HNRNPCL2 – Heterogeneous nuclear ribonucleoprotein C-like 2 in Homo sapiens

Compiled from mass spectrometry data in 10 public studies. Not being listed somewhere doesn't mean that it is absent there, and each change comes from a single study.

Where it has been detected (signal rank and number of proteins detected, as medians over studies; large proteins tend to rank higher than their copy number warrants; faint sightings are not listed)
• neuroepithelial stem cells; #59 of 3200 (1 study)
• differentiated neurons; #63 of 3200 (1 study)
• aortic smooth muscle cells; #260 of 5300 (1 study)
• CD8+ T cell clones; #340 of 2800 (1 study)
• SiHa cells; #250 of 1400 (1 study)
• C-33 A cells; #280 of 1400 (1 study)
• OCI cells; #830 of 2600 (1 study)
• pancreatic cancer cell lines; #1100 of 3500 (1 study)
• PANC-1 cells; #4100 of 8400 (1 study)

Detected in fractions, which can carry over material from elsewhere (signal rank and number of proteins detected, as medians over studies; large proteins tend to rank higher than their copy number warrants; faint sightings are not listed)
• NCCIT cells, membranes; #99 of 3400 (1 study)
• H69AR cells, membranes; #110 of 830 (1 study)
• myotubes, culture medium; #700 of 2500 (1 study)

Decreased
• 60 days of differentiation vs undifferentiated stem cells [human neocortex-derived neuroepithelial stem cell cultures]: 1.7x (n=3)
• 90 days of differentiation vs undifferentiated stem cells [human neocortex-derived neuroepithelial stem cell cultures]: 1.6x (n=3)